## Spleen metabolites in HbbTh3/+ beta-thalassemia mice versus wild-type mice, positive-ion LC-MS

Spleens from HbbTh3/+ beta-thalassemia mice were compared with those of wild-type mice at steady state. These mice lack one copy of both adult beta-globin genes, giving anemia with ineffective red cell production and an enlarged spleen. Polar metabolites were measured by reversed-phase LC-MS in positive ion mode.

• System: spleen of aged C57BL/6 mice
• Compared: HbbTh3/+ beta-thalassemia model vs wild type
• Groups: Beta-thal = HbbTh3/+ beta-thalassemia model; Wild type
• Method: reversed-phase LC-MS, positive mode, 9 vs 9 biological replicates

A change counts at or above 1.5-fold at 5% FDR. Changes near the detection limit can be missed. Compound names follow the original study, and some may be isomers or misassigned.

Of 119 compounds tested, 15 were higher and 15 lower in “Beta-thal” than in “Wild type”.

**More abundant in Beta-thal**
• N-Formylkynurenine; 9.4x, q=0.001
• 8-Methoxykynurenic acid; 6.4x, q=0.0003
• gamma-Glutamylcysteine; 3.1x, q=0.0003
• N-Acetylcitrulline; 2.7x, q=0.02
• gamma-Glutamylputrescine; 2.2x, q=0.02
• N-Methylethanolamine phosphate; 2.1x, q=0.0006
• 5,10-Methenyltetrahydrofolic acid; 2.1x, q=0.01
• Anthranilic acid; 2x, q=0.001
• CAR 4:0;DC; 2x, q=0.03
• gamma-Glutamyl-gamma-aminobutyric acid; 1.9x, q=0.005
• Ornithine; 1.8x, q=0.005
• N-Acetylornithine; 1.8x, q=0.02
• Allantoic acid; 1.6x, q=0.04
• S-Adenosylhomocysteine; 1.6x, q=0.04
• Valine; 1.5x, q=0.001

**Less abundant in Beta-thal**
• Phosphocreatine; 30x, q=0.001
• Indole-3-acetaldehyde; 4.2x, q=0.001
• Serotonin; 3.9x, q=0.002
• 5-Phosphoribosylamine; 3.1x, q=0.02
• CAR 10:1; 2.7x, q=0.03
• Picolinic acid; 2.5x, q=0.002
• Dimethylglycine; 2.4x, q=0.004
• Cytosine; 2.4x, q=0.001
• Hypotaurine; 2.3x, q=0.001
• CAR 20:4; 2x, q=0.02
• 6-Phosphogluconic acid; 1.9x, q=0.005
• CAR 8:1; 1.8x, q=0.005
• Sphingosine; 1.8x, q=0.03
• Indole-3-acetic acid; 1.7x, q=0.04
• Creatine; 1.5x, q=0.001

The tryptophan metabolites N-formylkynurenine and anthranilic acid are higher in thalassemic spleens, while serotonin and indole-3-acetaldehyde are lower. gamma-Glutamylcysteine, the glutathione precursor, also rises. The large fall in phosphocreatine should be read with care, because this compound breaks down easily during tissue handling.